== RHTO_04045 3-hydroxy-3-methylglutaryl coenzyme A reductase, Rhodotorula toruloides [M7XI04] ==

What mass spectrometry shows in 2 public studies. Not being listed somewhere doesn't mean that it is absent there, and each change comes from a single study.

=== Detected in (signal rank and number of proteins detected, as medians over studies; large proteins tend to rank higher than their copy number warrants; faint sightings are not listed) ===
- cultured cells  #1600 of 3000 (2 studies, 1500 to 1700)

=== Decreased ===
- 120 h stationary phase vs 48 h exponential phase [Rhodotorula toruloides cells grown on xylose in batch bioreactors]: 1.8x (n=3)
- 168 h late stationary phase vs 48 h exponential phase [Rhodotorula toruloides cells grown on xylose in batch bioreactors]: 2.1x (n=3)